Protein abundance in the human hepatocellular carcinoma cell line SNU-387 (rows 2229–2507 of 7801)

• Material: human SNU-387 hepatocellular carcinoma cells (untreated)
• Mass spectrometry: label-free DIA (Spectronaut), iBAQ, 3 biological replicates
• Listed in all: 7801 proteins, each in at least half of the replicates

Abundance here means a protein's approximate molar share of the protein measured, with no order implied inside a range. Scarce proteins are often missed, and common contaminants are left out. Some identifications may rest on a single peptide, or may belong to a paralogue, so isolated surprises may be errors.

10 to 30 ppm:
gene	protein id	protein
AASDHPPT	Q9NRN7	L-aminoadipate-semialdehyde dehydrogenase-phosphopantetheinyl transferase
ACOT1	Q86TX2	Acyl-coenzyme A thioesterase 1
ACOX1	Q15067	Peroxisomal acyl-coenzyme A oxidase 1
ACY1	Q03154	Aminoacylase-1
ADAM10	O14672	Disintegrin and metalloproteinase domain-containing protein 10
ADGRE5	P48960	Adhesion G protein-coupled receptor E5
ADGRG1	Q9Y653	Adhesion G-protein coupled receptor G1
AHCYL1	O43865	S-adenosylhomocysteine hydrolase-like protein 1
AKT1S1	Q96B36	Proline-rich AKT1 substrate 1
ALDH16A1	Q8IZ83	Aldehyde dehydrogenase family 16 member A1
ALG2	Q9H553	Alpha-1,3/1,6-mannosyltransferase ALG2
ANKRD40	Q6AI12	Ankyrin repeat domain-containing protein 40
AP3D1	O14617	AP-3 complex subunit delta-1
ARGLU1	Q9NWB6	Arginine and glutamate-rich protein 1
ARHGAP17	Q68EM7	Rho GTPase-activating protein 17
ARHGAP29	Q52LW3	Rho GTPase-activating protein 29
ARL8B	Q9NVJ2	ADP-ribosylation factor-like protein 8B
ASMTL	O95671	Probable bifunctional dTTP/UTP pyrophosphatase/methyltransferase protein
ATP5IF1	Q9UII2	ATPase inhibitor, mitochondrial
ATP6AP2	O75787	Renin receptor
ATXN10	Q9UBB4	Ataxin-10
BCKDHA	P12694	2-oxoisovalerate dehydrogenase subunit alpha, mitochondrial
BCL2L1	Q07817	Bcl-2-like protein 1
BPHL	Q86WA6	Serine hydrolase BPHL
BPNT1	O95861	3'(2'),5'-bisphosphate nucleotidase 1
C3	P01024	Complement C3
CALB2	P22676	Calretinin
CARD19	Q96LW7	Caspase recruitment domain-containing protein 19
CARS2	Q9HA77	Probable cysteine--tRNA ligase, mitochondrial
CC2D1B	Q5T0F9	Coiled-coil and C2 domain-containing protein 1B
CCAR1	Q8IX12	Cell division cycle and apoptosis regulator protein 1
CCDC12	Q8WUD4	Coiled-coil domain-containing protein 12
CCDC25	Q86WR0	Coiled-coil domain-containing protein 25
CDC27	P30260	Cell division cycle protein 27 homolog
CDC73	Q6P1J9	Parafibromin
CDK11B	P21127	Cyclin-dependent kinase 11B
CDK2	P24941	Cyclin-dependent kinase 2
CLEC3B	P05452	Tetranectin
CLPTM1	O96005	Putative lipid scramblase CLPTM1
CLPX	O76031	ATP-dependent clpX-like chaperone, mitochondrial
CNN1	P51911	Calponin-1
CNRIP1	Q96F85	CB1 cannabinoid receptor-interacting protein 1
COL1A2	P08123	Collagen alpha-2(I) chain
CORO7	P57737	Coronin-7
CPSF3	Q9UKF6	Cleavage and polyadenylation specificity factor subunit 3
CSK	P41240	Tyrosine-protein kinase CSK
CSNK1A1	P48729	Casein kinase I isoform alpha
CSTF1	Q05048	Cleavage stimulation factor subunit 1
CUL1	Q13616	Cullin-1
CUL4B	Q13620	Cullin-4B
CYBRD1	Q53TN4	Plasma membrane ascorbate-dependent reductase CYBRD1
CYRIB	Q9NUQ9	CYFIP-related Rac1 interactor B
DDX18	Q9NVP1	ATP-dependent RNA helicase DDX18
DDX47	Q9H0S4	Probable ATP-dependent RNA helicase DDX47
DERA	Q9Y315	Deoxyribose-phosphate aldolase
DHRS7	Q9Y394	Dehydrogenase/reductase SDR family member 7
DNAJA3	Q96EY1	DnaJ homolog subfamily A member 3, mitochondrial
DNAJC11	Q9NVH1	DnaJ homolog subfamily C member 11
DNAJC2	Q99543	DnaJ homolog subfamily C member 2
ECHDC3	Q96DC8	Enoyl-CoA hydratase domain-containing protein 3, mitochondrial
EIF2B2	P49770	Translation initiation factor eIF2B subunit beta
EIF2B4	Q9UI10	Translation initiation factor eIF2B subunit delta
EMC1	Q8N766	ER membrane protein complex subunit 1
ENY2	Q9NPA8	Transcription and mRNA export factor ENY2
EXOC3	O60645	Exocyst complex component 3
EXOC4	Q96A65	Exocyst complex component 4
FAHD1	Q6P587	Oxaloacetate tautomerase FAHD1, mitochondrial
FAM177A1	Q8N128	Protein FAM177A1
FBXO4	Q9UKT5	F-box only protein 4
FHL3	Q13643	Four and a half LIM domains protein 3
FIP1L1	Q6UN15	Pre-mRNA 3'-end-processing factor FIP1
FKBP7	Q9Y680	Peptidyl-prolyl cis-trans isomerase FKBP7
FLNC	Q14315	Filamin-C
GBA1	P04062	Lysosomal acid glucosylceramidase
GBF1	Q92538	Golgi-specific brefeldin A-resistance guanine nucleotide exchange factor 1
GIGYF2	Q6Y7W6	GRB10-interacting GYF protein 2
GNE	Q9Y223	Bifunctional UDP-N-acetylglucosamine 2-epimerase/N-acetylmannosamine kinase
GOLGB1	Q14789	Golgin subfamily B member 1
GOLM1	Q8NBJ4	Golgi membrane protein 1
GOSR1	O95249	Golgi SNAP receptor complex member 1
GPKOW	Q92917	G-patch domain and KOW motifs-containing protein
GSDME	O60443	Gasdermin-E
HAPLN1	P10915	Hyaluronan and proteoglycan link protein 1
HDAC6	Q9UBN7	Protein deacetylase HDAC6
HDGFL2	Q7Z4V5	Hepatoma-derived growth factor-related protein 2
HMGCL	P35914	Hydroxymethylglutaryl-CoA lyase, mitochondrial
HOOK3	Q86VS8	Protein Hook homolog 3
HSPA14	Q0VDF9	Heat shock 70 kDa protein 14
HYPK	Q9NX55	Huntingtin-interacting protein K
IFT27	Q9BW83	Intraflagellar transport protein 27 homolog
IGFBP2	P18065	Insulin-like growth factor-binding protein 2
ILKAP	Q9H0C8	Integrin-linked kinase-associated serine/threonine phosphatase 2C
IMP4	Q96G21	U3 small nucleolar ribonucleoprotein protein IMP4
INPPL1	O15357	Phosphatidylinositol 3,4,5-trisphosphate 5-phosphatase 2
IRF2BP2	Q7Z5L9	Interferon regulatory factor 2-binding protein 2
ITGA5	P08648	Integrin alpha-5
ITGA6	P23229	Integrin alpha-6
JAGN1	Q8N5M9	Protein jagunal homolog 1
KATNA1	O75449	Katanin p60 ATPase-containing subunit A1
KIF2A	O00139	Kinesin-like protein KIF2A
KLC1	Q07866	Kinesin light chain 1
KYNU	Q16719	Kynureninase
L1CAM	P32004	Neural cell adhesion molecule L1
LARP4B	Q92615	La-related protein 4B
LRRC57	Q8N9N7	Leucine-rich repeat-containing protein 57
LUM	P51884	Lumican
MACROD1	Q9BQ69	ADP-ribose glycohydrolase MACROD1
MED15	Q96RN5	Mediator of RNA polymerase II transcription subunit 15
MGST3	O14880	Glutathione S-transferase 3, mitochondrial
MIX23	Q4VC31	Protein MIX23
MMAB	Q96EY8	Corrinoid adenosyltransferase MMAB
MOCS2	O96033	Molybdopterin synthase sulfur carrier subunit
MPG	P29372	DNA-3-methyladenine glycosylase
MRE11	P49959	Double-strand break repair protein MRE11
MRFAP1	Q9Y605	MORF4 family-associated protein 1
MRPL14	Q6P1L8	Large ribosomal subunit protein uL14m
MRPL4	Q9BYD3	Large ribosomal subunit protein uL4m
MRPL53	Q96EL3	Large ribosomal subunit protein mL53
MRPS15	P82914	Small ribosomal subunit protein uS15m
MRPS2	Q9Y399	Small ribosomal subunit protein uS2m
MRPS27	Q92552	Small ribosomal subunit protein mS27
MRRF	Q96E11	Ribosome-recycling factor, mitochondrial
MSH6	P52701	DNA mismatch repair protein Msh6
MT-ND4	P03905	NADH-ubiquinone oxidoreductase chain 4
MTHFD1L	Q6UB35	Monofunctional C1-tetrahydrofolate synthase, mitochondrial
MVB12A	Q96EY5	Multivesicular body subunit 12A
MVD	P53602	Diphosphomevalonate decarboxylase
MYBBP1A	Q9BQG0	Myb-binding protein 1A
NADK2	Q4G0N4	NAD kinase 2, mitochondrial
NDC80	O14777	Kinetochore protein NDC80 homolog
NDUFAF3	Q9BU61	NADH dehydrogenase [ubiquinone] 1 alpha subcomplex assembly factor 3
NDUFAF4	Q9P032	NADH dehydrogenase [ubiquinone] 1 alpha subcomplex assembly factor 4
NDUFB5	O43674	NADH dehydrogenase [ubiquinone] 1 beta subcomplex subunit 5, mitochondrial
NDUFB6	O95139	NADH dehydrogenase [ubiquinone] 1 beta subcomplex subunit 6
NDUFS2	O75306	NADH dehydrogenase [ubiquinone] iron-sulfur protein 2, mitochondrial
NDUFS7	O75251	NADH dehydrogenase [ubiquinone] iron-sulfur protein 7, mitochondrial
NES	P48681	Nestin
NFYA	P23511	Nuclear transcription factor Y subunit alpha
NOSIP	Q9Y314	Nitric oxide synthase-interacting protein
NPM3	O75607	Nucleoplasmin-3
NR2C2AP	Q86WQ0	Nuclear receptor 2C2-associated protein
NRF1	Q16656	Nuclear respiratory factor 1
NSA2	O95478	Ribosome biogenesis protein NSA2 homolog
NUBP2	Q9Y5Y2	Cytosolic Fe-S cluster assembly factor NUBP2
NUDT1	P36639	Oxidized purine nucleoside triphosphate hydrolase
NUDT16	Q96DE0	U8 snoRNA-decapping enzyme
NUDT3	O95989	Diphosphoinositol polyphosphate phosphohydrolase 1
NUP107	P57740	Nuclear pore complex protein Nup107
NUP133	Q8WUM0	Nuclear pore complex protein Nup133
NUP155	O75694	Nuclear pore complex protein Nup155
NUP214	P35658	Nuclear pore complex protein Nup214
NUP37	Q8NFH4	Nucleoporin Nup37
NUP62	P37198	Nuclear pore glycoprotein p62
NUP98	P52948	Nuclear pore complex protein Nup98-Nup96
PAPSS1	O43252	Bifunctional 3'-phosphoadenosine 5'-phosphosulfate synthase 1
PARP4	Q9UKK3	Protein mono-ADP-ribosyltransferase PARP4
PCCA	P05165	Propionyl-CoA carboxylase alpha chain, mitochondrial
PDCL3	Q9H2J4	Phosducin-like protein 3
PDE12	Q6L8Q7	2',5'-phosphodiesterase 12
PDP1	Q9P0J1	[Pyruvate dehydrogenase [acetyl-transferring]]-phosphatase 1, mitochondrial
PELP1	Q8IZL8	Proline-, glutamic acid- and leucine-rich protein 1
PES1	O00541	Pescadillo homolog
PHLDA1	Q8WV24	Pleckstrin homology-like domain family A member 1
PHLDB2	Q86SQ0	Pleckstrin homology-like domain family B member 2
PHPT1	Q9NRX4	14 kDa phosphohistidine phosphatase
PITPNA	Q00169	Phosphatidylinositol transfer protein alpha isoform
PKN2	Q16513	Serine/threonine-protein kinase N2
PNPT1	Q8TCS8	Polyribonucleotide nucleotidyltransferase 1, mitochondrial
POLD1	P28340	DNA polymerase delta catalytic subunit
POLDIP2	Q9Y2S7	Polymerase delta-interacting protein 2
POLR1D	P0DPB6	DNA-directed RNA polymerases I and III subunit RPAC2
POLR2C	P19387	DNA-directed RNA polymerase II subunit RPB3
POLR2F	P61218	DNA-directed RNA polymerases I, II, and III subunit RPABC2
PPA2	Q9H2U2	Inorganic pyrophosphatase 2, mitochondrial
PPFIBP1	Q86W92	Liprin-beta-1
PPM1B	O75688	Protein phosphatase 1B
PPM1F	P49593	Protein phosphatase 1F
PPP2R2A	P63151	Serine/threonine-protein phosphatase 2A 55 kDa regulatory subunit B alpha isoform
PPP3CB	P16298	Serine/threonine-protein phosphatase 2B catalytic subunit beta isoform
PPP3R1	P63098	Calcineurin subunit B type 1
PPP5C	P53041	Serine/threonine-protein phosphatase 5
PRPS1	P60891	Ribose-phosphate pyrophosphokinase 1
PTK2	Q05397	Focal adhesion kinase 1
PTP4A1	Q93096	Protein tyrosine phosphatase type IVA 1
PTPN12	Q05209	Tyrosine-protein phosphatase non-receptor type 12
PUDP	Q08623	Pseudouridine-5'-phosphatase
PXN	P49023	Paxillin
Q6ZSR9	Q6ZSR9	Uncharacterized protein FLJ45252
RAB12	Q6IQ22	Ras-related protein Rab-12
RAB3GAP2	Q9H2M9	Rab3 GTPase-activating protein non-catalytic subunit
RAB8B	Q92930	Ras-related protein Rab-8B
RABGGTB	P53611	Geranylgeranyl transferase type-2 subunit beta
RAD21	O60216	Double-strand-break repair protein rad21 homolog
RAI14	Q9P0K7	Ankycorbin
RAMAC	Q9BTL3	RNA guanine-N7 methyltransferase activating subunit
RAP2B	P61225	Ras-related protein Rap-2b
RBM10	P98175	RNA-binding protein 10
RBM26	Q5T8P6	RNA-binding protein 26
RBMS3	Q6XE24	RNA-binding motif, single-stranded-interacting protein 3
RETREG3	Q86VR2	Reticulophagy regulator 3
RFC5	P40937	Replication factor C subunit 5
RHOB	P62745	Rho-related GTP-binding protein RhoB
RNMT	O43148	mRNA cap guanine-N(7) methyltransferase
ROCK2	O75116	Rho-associated protein kinase 2
RPS6KB2	Q9UBS0	Ribosomal protein S6 kinase beta-2
RRAS2	P62070	Ras-related protein R-Ras2
RRS1	Q15050	Ribosome biogenesis regulatory protein homolog
RUNX2	Q13950	Runt-related transcription factor 2
S100A3	P33764	Protein S100-A3
SART3	Q15020	Spliceosome associated factor 3, U4/U6 recycling protein
SCO1	O75880	Protein SCO1 homolog, mitochondrial
SCRN1	Q12765	Secernin-1
SELENOF	O60613	Selenoprotein F
SERPINE2	P07093	Glia-derived nexin
SF3B5	Q9BWJ5	Splicing factor 3B subunit 5
SIRPA	P78324	Tyrosine-protein phosphatase non-receptor type substrate 1
SLC16A1	P53985	Monocarboxylate transporter 1
SNF8	Q96H20	Vacuolar-sorting protein SNF8
SNRNP27	Q8WVK2	U4/U6.U5 small nuclear ribonucleoprotein 27 kDa protein
SP100	P23497	Nuclear autoantigen Sp-100
SRA1	Q9HD15	Steroid receptor RNA activator 1
SRP19	P09132	Signal recognition particle 19 kDa protein
SRPRA	P08240	Signal recognition particle receptor subunit alpha
SRXN1	Q9BYN0	Sulfiredoxin-1
STK38L	Q9Y2H1	Serine/threonine-protein kinase 38-like
STK4	Q13043	Serine/threonine-protein kinase 4
STX10	O60499	Syntaxin-10
STX17	P56962	Syntaxin-17
STX5	Q13190	Syntaxin-5
STX8	Q9UNK0	Syntaxin-8
SUN2	Q9UH99	SUN domain-containing protein 2
SUPT5H	O00267	Transcription elongation factor SPT5
SWAP70	Q9UH65	Switch-associated protein 70
TAP1	Q03518	Antigen peptide transporter 1
TBL1XR1	Q9BZK7	F-box-like/WD repeat-containing protein TBL1XR1
TCOF1	Q13428	Treacle protein
THOC1	Q96FV9	THO complex subunit 1
THUMPD1	Q9NXG2	THUMP domain-containing protein 1
TIMM23	O14925	Mitochondrial import inner membrane translocase subunit Tim23
TJP2	Q9UDY2	Tight junction protein 2
TMED2	Q15363	Transmembrane emp24 domain-containing protein 2
TMEM106B	Q9NUM4	Transmembrane protein 106B
TMEM11	P17152	Transmembrane protein 11, mitochondrial
TMEM30A	Q9NV96	Cell cycle control protein 50A
TMEM50A	O95807	Transmembrane protein 50A
TMEM65	Q6PI78	Transmembrane protein 65
TMX2	Q9Y320	Thioredoxin-related transmembrane protein 2
TMX4	Q9H1E5	Thioredoxin-related transmembrane protein 4
TPX2	Q9ULW0	Targeting protein for Xklp2
TRA2A	Q13595	Transformer-2 protein homolog alpha
TRAPPC1	Q9Y5R8	Trafficking protein particle complex subunit 1
TRAPPC4	Q9Y296	Trafficking protein particle complex subunit 4
TRAPPC5	Q8IUR0	Trafficking protein particle complex subunit 5
TSNAX	Q99598	Translin-associated protein X
TSSC4	Q9Y5U2	U5 small nuclear ribonucleoprotein TSSC4
TUBB4A	P04350	Tubulin beta-4A chain
TUBGCP2	Q9BSJ2	Gamma-tubulin complex component 2
UACA	Q9BZF9	Uveal autoantigen with coiled-coil domains and ankyrin repeats
UBA5	Q9GZZ9	Ubiquitin-like modifier-activating enzyme 5
UBE2S	Q16763	Ubiquitin-conjugating enzyme E2 S
UBXN7	O94888	UBX domain-containing protein 7
UCK2	Q9BZX2	Uridine-cytidine kinase 2
UNC45A	Q9H3U1	Protein unc-45 homolog A
URI1	O94763	Unconventional prefoldin RPB5 interactor 1
USE1	Q9NZ43	Vesicle transport protein USE1
USP39	Q53GS9	Ubiquitin carboxyl-terminal hydrolase 39
USP7	Q93009	Ubiquitin carboxyl-terminal hydrolase 7
VAMP7	P51809	Vesicle-associated membrane protein 7
VPS25	Q9BRG1	Vacuolar protein-sorting-associated protein 25
VPS28	Q9UK41	Vacuolar protein sorting-associated protein 28 homolog
WDR5	P61964	WD repeat-containing protein 5
XRCC4	Q13426	DNA repair protein XRCC4
YIPF4	Q9BSR8	Protein YIPF4
YRDC	Q86U90	Threonylcarbamoyl-AMP synthase
YTHDF2	Q9Y5A9	YTH domain-containing family protein 2
ZC3H14	Q6PJT7	Zinc finger CCCH domain-containing protein 14
ZNF326	Q5BKZ1	DBIRD complex subunit ZNF326
ZNF692	Q9BU19	Zinc finger protein 692
ZPR1	O75312	Zinc finger protein ZPR1